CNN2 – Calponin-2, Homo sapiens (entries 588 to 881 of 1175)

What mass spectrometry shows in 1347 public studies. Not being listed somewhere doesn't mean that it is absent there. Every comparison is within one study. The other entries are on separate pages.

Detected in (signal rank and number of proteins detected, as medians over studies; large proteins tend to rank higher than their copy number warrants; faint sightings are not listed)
* thyroid | rank 900 of 1900 (1 study)
* CaOV3 cells | rank 1500 of 5000 (1 study)
* EOL-1 cells | rank 1600 of 5900 (1 study)
* tear fluid | rank 1100 of 3000 (5 studies, 680 to 1300)
* stem cell-derived cardiomyocyte aggregates | rank 1300 of 4000 (1 study)
* hematopoietic stem cells | rank 1200 of 3500 (1 study)
* adipose tissue mast cells | rank 1100 of 3000 (1 study)
* H1792 cells | rank 1100 of 2900 (1 study)
* endometrial organoids | rank 680 of 1100 (1 study)
* HPB-ALL cells | rank 1200 of 3200 (1 study)
* cardiac organoids | rank 1500 of 5200 (2 studies)
* HepAD38 cells | rank 1400 of 4400 (1 study)
* iPSC-derived neural cells | rank 1900 of 8300 (1 study)
* OMM2.5 cells | rank 1200 of 3400 (1 study)
* HEL92.1.7 cells | rank 1600 of 5800 (1 study)
* 293T cells | rank 1800 of 7600 (1 study)
* skull bone marrow | rank 1400 of 4300 (1 study)
* A1847 cells | rank 1400 of 4400 (1 study)
* ocular surface | rank 850 of 1600 (1 study)
* dermal interstitial fluid | rank 770 of 1300 (1 study)
* distal colon | rank 850 of 1600 (1 study)
* urothelial tumor cells | rank 1300 of 3700 (1 study)
* 293T cells (Homo sapiens with Severe acute respiratory syndrome coronavirus 2) | rank 1900 of 7600 (1 study)
* blood | rank 1000 of 2200 (2 studies, 500 to 1500)
* KM12SM cells | rank 1800 of 6700 (1 study)
* kidney | rank 1200 of 3100 (8 studies, middle half 1100 to 1300)
* A549 cells (Homo sapiens with Influenza A virus) | rank 1800 of 7100 (4 studies, 1300 to 2400)
* stem cell-derived cerebral organoids | rank 1600 of 5600 (1 study)
* OVSAHO cells | rank 1500 of 5000 (1 study)
* H1944 cells | rank 1100 of 2700 (1 study)
* gingival epithelial cells | rank 730 of 1100 (1 study)
* HCCLM3 cells | rank 1700 of 5800 (1 study)
* Ewing sarcoma xenograft tumors (Homo sapiens with Mus musculus) | rank 1600 of 5600 (1 study)
* chorionic villi | rank 840 of 1500 (1 study)
* ALL-SIL cells | rank 1200 of 3300 (1 study)
* iPSC-derived dopaminergic neurons | rank 2000 of 8800 (1 study)
* prostate cancer organoids | rank 1800 of 7100 (1 study)
* rectal cancer | rank 1400 of 4000 (1 study)
* iPSC-derived retinal pigment epithelium | rank 1900 of 7600 (1 study)
* alveoli | rank 830 of 1400 (1 study)
* OCI-AML2 cells | rank 1600 of 5200 (2 studies, 1400 to 1800)
* medulla oblongata | rank 1200 of 2900 (1 study)
* brain organoids (Homo sapiens with Oropouche virus) | rank 1600 of 5200 (1 study)
* NB4 cells | rank 1600 of 4900 (2 studies, 1400 to 1700)
* Flp-In 293 cells | rank 1900 of 7700 (1 study)
* colon mucosa | rank 1400 of 3700 (4 studies, 1200 to 2100)
* brown adipocytes | rank 1200 of 3100 (1 study)
* NCI-H929 cells | rank 2100 of 8500 (1 study)
* pluripotent stem cell-derived neurons | rank 1400 of 4100 (1 study)
* A549-ACE2 cells (Homo sapiens with Severe acute respiratory syndrome coronavirus 2) | rank 1700 of 5700 (3 studies, 1500 to 2700)
* pancreatic cancer cells | rank 1800 of 6300 (3 studies, 1600 to 2100)
* iPSC-derived midbrain dopaminergic neurons | rank 1900 of 6800 (2 studies, 950 to 2800)
* A375 cells | rank 1800 of 5900 (14 studies, middle half 1400 to 2000)
* tumor-associated macrophages | rank 1600 of 4700 (2 studies, 1400 to 1700)
* OMM2.3 cells | rank 1300 of 3300 (1 study)
* SiHa cells | rank 870 of 1400 (1 study)
* Patu-T cells | rank 1200 of 2800 (1 study)
* acute myeloid leukemia cells | rank 1500 of 4300 (1 study)
* liver spheroids | rank 1800 of 5900 (1 study)
* colon organoids | rank 1400 of 3300 (3 studies, 520 to 1900)
* adipocytes | rank 1400 of 3700 (2 studies, 990 to 1900)
* exocrine pancreas parenchyma | rank 1200 of 2500 (1 study)
* SW480 and SW620 cells | rank 1400 of 3700 (1 study)
* pancreatic neuroendocrine neoplasm | rank 2000 of 7000 (1 study)
* HL-60 cells | rank 1700 of 5400 (5 studies, 790 to 2500)
* cervical squamous cell carcinoma cells | rank 1900 of 6300 (1 study)
* HSMM-C3 cells | rank 1500 of 4100 (1 study)
* iPSC-derived neural stem cells (Homo sapiens with Dengue virus) | rank 910 of 1500 (1 study)
* craniopharyngioma | rank 1700 of 5300 (1 study)
* articular chondrocytes | rank 1500 of 4000 (2 studies, 330 to 2700)
* melanoma tumor | rank 1200 of 2700 (1 study)
* proximal colon | rank 940 of 1600 (1 study)
* A549-ACE2 cells (Homo sapiens with Severe acute respiratory syndrome-related coronavirus) | rank 1800 of 5700 (1 study)
* AML blasts | rank 1800 of 5800 (2 studies, 790 to 2900)
* A549-ACE2 cells | rank 1900 of 5700 (3 studies, 1800 to 2700)
* placenta | rank 1100 of 2000 (2 studies, 1000 to 1200)
* occipital cortex | rank 1500 of 3800 (1 study)
* ascending colon | rank 1200 of 2300 (1 study)
* intestine | rank 1200 of 2200 (1 study)
* vertebra bone marrow | rank 1800 of 5400 (1 study)
* pancreatic β-like cell spheroids | rank 1200 of 2400 (1 study)
* parietal cortex | rank 1500 of 3700 (1 study)
* skin mast cells | rank 1400 of 2900 (1 study)
* QBI-293 cells | rank 2100 of 7000 (1 study)
* A375R cells | rank 1900 of 5600 (1 study)
* colon goblet cells | rank 2100 of 6800 (1 study)
* thyroid gland | rank 1600 of 4000 (3 studies, 940 to 1800)
* ReN-derived astrocytes | rank 1200 of 2300 (1 study)
* jejunal mucosa | rank 2000 of 6400 (1 study)
* urine | rank 1200 of 2300 (1 study)
* alveolar type 2 epithelial cells | rank 1300 of 2600 (1 study)
* decidua | rank 1100 of 1900 (1 study)
* H460 cells | rank 1800 of 4800 (2 studies, 1300 to 2200)
* MCF-7 cells | rank 2100 of 6500 (18 studies, middle half 1500 to 3000)
* HEK293T cells | rank 2000 of 5800 (31 studies, middle half 1700 to 2700)
* HSC-6 cells | rank 1500 of 3200 (1 study)
* LN-229 cells | rank 1100 of 2000 (2 studies, 620 to 1700)
* ML-2 cells | rank 2000 of 5800 (1 study)
* SK-HEP-1 cells | rank 1600 of 3600 (1 study)
* HEK293 Flp-In cells | rank 2400 of 8400 (1 study)
* iPSC-derived neurons | rank 2100 of 6800 (6 studies, 290 to 4200)
* BT12 cells | rank 1300 of 2400 (1 study)
* placenta barrier model | rank 2200 of 7000 (1 study)
* 2-cell embryo | rank 2100 of 6100 (1 study)
* GSC456 glioblastoma stem cells | rank 2200 of 7000 (1 study)
* MEG-01 cells | rank 2300 of 7300 (2 studies, 1300 to 3300)
* UM-UC-3 cells | rank 1700 of 4100 (2 studies, 1600 to 1900)
* stem cell-derived islets | rank 1800 of 4700 (1 study)
* left atrium | rank 2000 of 5300 (1 study)
* diffuse intrinsic pontine glioma cells | rank 1700 of 3800 (1 study)
* transplanted colon organoids | rank 1900 of 4700 (1 study)
* anus | rank 1400 of 2600 (1 study)
* SK-BR-3 cells | rank 2000 of 5600 (3 studies, 360 to 2300)
* cardiac microtissue | rank 1600 of 3300 (1 study)
* 92-1 cells | rank 1500 of 2900 (1 study)
* VM-Cub-1 cells | rank 1400 of 2400 (1 study)
* pancreas | rank 1800 of 4400 (4 studies, 1400 to 2200)
* RMG-1 cells | rank 1400 of 2500 (1 study)
* small airway | rank 1400 of 2600 (1 study)
* NUGC cells | rank 1300 of 2200 (1 study)
* meninges | rank 1500 of 2800 (2 studies, 1200 to 1800)
* ES-2 cells | rank 2000 of 4800 (1 study)
* blastocyst | rank 2200 of 5800 (1 study)
* BLM cells | rank 2500 of 7700 (1 study)
* olfactory mucosa | rank 1700 of 3300 (1 study)
* granulosa cells | rank 2000 of 4600 (3 studies, 1500 to 2100)
* HepaRG cells | rank 1400 of 2200 (2 studies, 1300 to 1500)
* SU-DIPGXIII cells | rank 1500 of 2600 (1 study)
* COR-L24 cells | rank 2800 of 8500 (1 study)
* right atrial appendage | rank 1900 of 3900 (1 study)
* MUTZ-3 cells | rank 2000 of 4200 (1 study)
* exocrine pancreas | rank 2300 of 5800 (2 studies, 1700 to 3000)
* germinal vesicle oocytes | rank 2400 of 6000 (1 study)
* urothelial tumoroids | rank 1900 of 3800 (1 study)
* Huh7 xenograft tumor (Homo sapiens with Mus musculus) | rank 2000 of 4400 (1 study)
* liver | rank 2200 of 4800 (16 studies, middle half 1600 to 2500)
* paraganglioma | rank 1800 of 3500 (1 study)
* adrenal gland | rank 2500 of 6300 (3 studies, 1100 to 2700)
* MNT-1 cells | rank 2400 of 5800 (2 studies)
* N/TERT-1 keratinocytes | rank 2600 of 6900 (1 study)
* tumor pericytes | rank 2400 of 5600 (1 study)
* interventricular septum | rank 2300 of 5400 (1 study)
* differentiated neural progenitor cells | rank 2500 of 5900 (1 study)
* RD cells (Homo sapiens with Enterovirus A71) | rank 1600 of 2600 (1 study)
* cartilage chondrocytes | rank 1800 of 3100 (1 study)
* occipital artery | rank 2100 of 4200 (1 study)
* H4 neuroglioma cells | rank 1900 of 3500 (1 study)
* C3A cells | rank 1900 of 3400 (1 study)
* MelJuSo cells | rank 2400 of 5000 (2 studies, 1600 to 3100)
* temporal lobe | rank 2000 of 3800 (1 study)
* SEM cells | rank 3000 of 8100 (1 study)
* HEK293 cells | rank 2800 of 6900 (31 studies, middle half 2200 to 4200)
* myocardium | rank 2700 of 6000 (1 study)
* left ventricle | rank 2500 of 5000 (5 studies, 2200 to 3400)
* HEK293T cells (Homo sapiens with Severe acute respiratory syndrome coronavirus 2) | rank 2500 of 5200 (1 study)
* SW1463 cells | rank 3300 of 8600 (1 study)
* K029A cells | rank 2900 of 6600 (1 study)
* NALM-6 cells | rank 3300 of 8100 (1 study)
* T-REx-293 cells | rank 3100 of 7100 (2 studies, 2200 to 4000)
* Ewing sarcoma cells | rank 3100 of 7300 (1 study)
* heart left ventricle | rank 3000 of 6800 (2 studies, 2700 to 3400)
* KM12L4a cells | rank 2800 of 5600 (1 study)
* right atrium | rank 2700 of 5200 (2 studies, 2500 to 2900)
* Flp-In T-REx 293 cells | rank 3500 of 8300 (1 study)
* NBL-S cells | rank 2400 of 3900 (1 study)
* cortical organoids | rank 2600 of 4900 (4 studies, 1200 to 3300)
* LNCaP cells | rank 3100 of 6600 (3 studies, 3000 to 3100)
* BT-474 cells | rank 3000 of 6100 (3 studies, 2800 to 4200)
* EA.hy926 cells | rank 3500 of 7900 (2 studies, 3200 to 3700)
* 22Rv1 cells | rank 2800 of 5200 (5 studies, 1100 to 3300)
* 451Lu cells | rank 2500 of 4000 (1 study)
* UPMM3 cells | rank 2200 of 3200 (1 study)
* naive pluripotent stem cells | rank 2600 of 4300 (1 study)
* intracellular in epithelial cells (Pseudomonas aeruginosa with Homo sapiens) | rank 2600 of 4200 (1 study)
* brain | rank 2900 of 5100 (2 studies, 1400 to 4300)
* ERα-CALUX cells | rank 2800 of 4700 (1 study)
* ileum | rank 2400 of 3500 (1 study)
* LNCaP AI cells | rank 3400 of 6700 (1 study)
* SK-N-BE(2)-C cells | rank 2900 of 4700 (1 study)
* hepatocytes | rank 2900 of 4500 (1 study)
* high-grade glioma | rank 2900 of 4600 (1 study)
* pancreatic islets | rank 4000 of 6900 (1 study)
* frontal cortex | rank 3500 of 5300 (2 studies, 2200 to 4800)
* midbrain organoids | rank 4100 of 6300 (1 study)
* medulloblastoma | rank 4600 of 7700 (2 studies, 3800 to 5500)
* VCaP cells | rank 4800 of 7100 (1 study)
* hippocampal graft (Homo sapiens with Mus musculus) | rank 5300 of 7600 (1 study)
* medulloblastoma tumor | rank 5600 of 8300 (1 study)

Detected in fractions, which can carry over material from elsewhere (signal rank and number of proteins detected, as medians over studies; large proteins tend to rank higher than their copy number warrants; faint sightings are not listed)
* fibroblasts, cytosol | rank 180 of 6100 (1 study)
* foreskin fibroblasts, cytoplasm | rank 180 of 5900 (1 study)
* fibroblasts, cytosol (Homo sapiens with Murine respirovirus) | rank 220 of 5900 (1 study)
* platelets, secretome | rank 140 of 1900 (1 study)
* fibroblasts, nucleus | rank 260 of 6600 (1 study)
* neutrophils, cytosol | rank 140 of 1500 (1 study)
* fibroblasts, nucleus (Homo sapiens with Murine respirovirus) | rank 300 of 6600 (1 study)
* fibroblasts, mitochondria-enriched membranes | rank 230 of 3100 (1 study)
* RPE1 cells, DNA-protein cross-links | rank 200 of 2200 (1 study)
* IMR-90 cells, soluble fraction | rank 410 of 7100 (1 study)
* BJ fibroblasts, protein aggregates | rank 190 of 1500 (1 study)
* stomach, ultrafiltrate below 10 kDa | rank 210 of 1700 (1 study)
* iPSC-derived cardiac fibroblast matrix, decellularized extracellular matrix | rank 440 of 5700 (1 study)
* induced pluripotent stem cells, mitochondria-enriched membranes | rank 350 of 3300 (1 study)
* blood plasma, extracellular vesicles | rank 310 of 2500 (3 studies, 220 to 560)
* iPSC-derived astrocytes, culture medium | rank 360 of 3100 (1 study)
* wound fluid, peptide fraction (<30 kDa filtrate) | rank 190 of 840 (1 study)
* leukocyte- and platelet-rich fibrin, culture medium | rank 190 of 900 (1 study)
* iPSC-derived astrocytes, extracellular vesicles | rank 400 of 3600 (1 study)
* platelets, extracellular vesicles | rank 190 of 810 (1 study)
* HUVEC, culture medium | rank 390 of 3100 (1 study)
* fibroblasts, organelles (Homo sapiens with Murine respirovirus) | rank 570 of 6700 (1 study)
* U2OS cells, mitochondrial membranes | rank 430 of 3600 (1 study)
* bone marrow mesenchymal stem cells, culture medium | rank 220 of 870 (1 study)
* LN-308 cells, culture medium | rank 240 of 1100 (1 study)
* aorta, whole extract | rank 270 of 1200 (1 study)
* fibroblasts, organelles | rank 620 of 6700 (1 study)
* iPSC-derived astrocytes, extracellular vesicles (Homo sapiens with JC polyomavirus) | rank 470 of 3600 (1 study)
* umbilical vein endothelial cells, mitochondria (Homo sapiens with Acinetobacter baumannii) | rank 400 of 2600 (1 study)
* Jurkat cells, extracellular vesicles | rank 510 of 4100 (2 studies, 150 to 870)
* C-33 A cells, cytoplasm | rank 380 of 2300 (1 study)
* apoptotic bodies, extracellular vesicles | rank 390 of 2200 (1 study)
* blood, depleted of abundant proteins | rank 280 of 1100 (1 study)
* dental pulp stem cells, culture medium | rank 410 of 2300 (1 study)
* THP-1 macrophages, lipid droplets | rank 350 of 1600 (1 study)
* K562 cells, NP-40-soluble fraction | rank 650 of 5400 (1 study)
* virions (Human betaherpesvirus 5 with Homo sapiens) | rank 480 of 2800 (1 study)
* cancer-associated myofibroblasts, culture medium | rank 300 of 1000 (1 study)
* stem cells from human exfoliated deciduous teeth, culture medium | rank 430 of 2100 (1 study)
* blood plasma, depleted of abundant proteins | rank 450 of 2200 (5 studies, 200 to 880)
* HNSCC cell lines, culture medium | rank 530 of 3000 (1 study)
* aorta, heparin cation exchange peak | rank 420 of 1900 (1 study)
* HUVEC, extracellular matrix deposit | rank 410 of 1700 (1 study)
* BxPC-3 cells, culture medium | rank 530 of 2600 (1 study)
* MDA-MB-231 cells, extracellular vesicles | rank 470 of 2000 (1 study)
* naive pluripotent stem cells, chromatin | rank 790 of 5600 (1 study)
* MDA-MB-231 cells, cytosol | rank 690 of 4200 (1 study)
* HBEC34-KT cells, culture medium | rank 760 of 5000 (1 study)
* pancreatic stellate cells, culture medium | rank 520 of 2100 (1 study)
* engineered vascular tissue, soluble extract | rank 1000 of 8100 (1 study)
* KE-37 cells, centrosomes | rank 640 of 3000 (1 study)
* PANC-1 cells, extracellular vesicles | rank 610 of 2500 (1 study)
* MDA-MB-231 cells, nucleus | rank 850 of 4600 (1 study)
* nasal epithelial cells, mucus | rank 800 of 4000 (1 study)
* bronchial epithelial cells, mucus | rank 810 of 4000 (1 study)
* Man-13 embryonic stem cells, culture medium | rank 620 of 2300 (1 study)
* vascular smooth muscle cells, extracellular vesicles | rank 820 of 3900 (1 study)
* myotubes, culture medium | rank 670 of 2500 (1 study)
* virions (Zaire ebolavirus with Homo sapiens) | rank 780 of 3300 (1 study)
* glioblastoma cells, culture medium | rank 650 of 2400 (1 study)
* U2OS cells, mitochondria-enriched membranes | rank 840 of 3900 (1 study)
* glioblastoma cells, mitochondria-associated membranes | rank 1200 of 7500 (1 study)
* SW480 cells, culture medium | rank 970 of 5100 (1 study)
* HCT116 cells, culture medium | rank 690 of 2500 (1 study)
* MRC-5 cells, membranes | rank 730 of 2800 (1 study)
* trophectoderm stem cells, extracellular vesicles | rank 660 of 2300 (1 study)
* PANC-1 cells, culture medium | rank 750 of 2800 (1 study)
* MDA-MB-231 cells, membranes | rank 920 of 4300 (1 study)
* BEAS-2B cells, cytoplasm | rank 880 of 3800 (1 study)
* MM.1S cells, cell surface | rank 780 of 2900 (1 study)
* N/TERT keratinocytes, cell surface | rank 780 of 2800 (1 study)
* A549 cells, early endosomes (Homo sapiens with Influenza A virus) | rank 1300 of 7400 (1 study)
* EBV B lymphoblastoid cells, cell surface | rank 800 of 2700 (1 study)
* Huh7 cells, cytoplasm | rank 1200 of 5700 (1 study)
* IMR-90 cells, insoluble fraction | rank 1300 of 7300 (1 study)
* SU-DHL-5 cells, chromatin | rank 910 of 3400 (1 study)
* iPSC-derived motor neurons, synaptosomes | rank 900 of 3300 (1 study)
* cancer-associated fibroblasts, culture medium | rank 1000 of 4100 (1 study)
* NCI-H358 cells in decellularized lung scaffold, extracellular matrix extract (Homo sapiens with Rattus norvegicus) | rank 860 of 3000 (1 study)
* LS1034 cells, culture medium | rank 1200 of 5700 (1 study)
* NCCIT cells, membranes | rank 940 of 3400 (1 study)
* AMO-1 cells, cell surface | rank 980 of 3400 (1 study)
* engineered vascular tissue, ECM-enriched extract (guanidine) | rank 1500 of 7800 (1 study)
* ASC52telo cells, extracellular vesicles | rank 1100 of 3700 (1 study)
* HCT116 cells, nucleus | rank 1200 of 4700 (1 study)
* lung cancer cell lines, culture medium | rank 1200 of 4100 (1 study)

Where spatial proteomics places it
* cytoplasm | MRC-5 cells, fibroblasts
* cytosol | U2OS cells, NCI-H727 cells, SGBS adipocytes, SGBS preadipocytes, THP-1 cells

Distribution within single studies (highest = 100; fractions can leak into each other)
* kidney cancer cell lines 100, haematopoietic and lymphoid cancer cell lines 64, stomach cancer cell lines 57, liver cancer cell lines 56, down to prostate cancer cell lines 18
* ABC-1 cells 100, PC-3 cells 27, RERF-LC-KJ cells 6
* hCMEC/D3 cells plasma membrane 100, hCMEC/D3 cells crude membranes 69, HBMEC/ciB cells plasma membrane 44, HBMEC/ciB cells crude membranes 31
* HCC1954 cells 100, HCC1937 cells 61, HCC1187 cells 60, BT-549 cells 59, down to LCC2 cells 24
* CAL-51 cells 100, MDA-MB-157 cells 91, BT-20 cells 79, HCC1143 cells 73, down to MCF7 cells 25
* induced pluripotent stem cells 100, neural progenitor cells 70, cortical neurons 20
* hepatic stellate cells 100, liver sinusoidal endothelial cells 24, Kupffer cells 9
* induced pluripotent stem cells 100, HT-29 cells 75, RKO cells 23
* TOM-1 cells cell surface 100, KOPN-8 cells cell surface 95, EBV B lymphoblastoid cells cell surface 81, REH cells cell surface 12, down to RS4;11 cells cell surface 5
* SD-1 cells 100, SKM-1 cells 91, THP-1 cells 86, UT-7 cells 73, down to KG-1a cells 2
* RPMI-7951 cells 100, G-361 cells 23, SH-4 cells 23, A375 cells 11, down to SK-MEL-3 cells 3
* TALL-104 cells 100, CCRF-HSB-2 cells 69, KOPN-8 cells 67, CCRF-SB cells 65, down to MHH-CALL-3 cells 5
* KYSE-270 cells 100, SU.86.86 cells 98, COR-L24 cells 22
* Hs 766T cells 100, MIA PaCa-2 cells 74, PL45 cells 54, AsPC-1 cells 49
* foreskin fibroblasts 100, embryonic stem cells 58, 2102Ep cells 49
* HFE cells 100, MKN cells 75, NUGC cells 20
* CAL-33 cells 100, Jurkat cells 85, HEK293T cells 19, SK-N-AS cells 18
* vertebra 100, skull 79, pelvis 47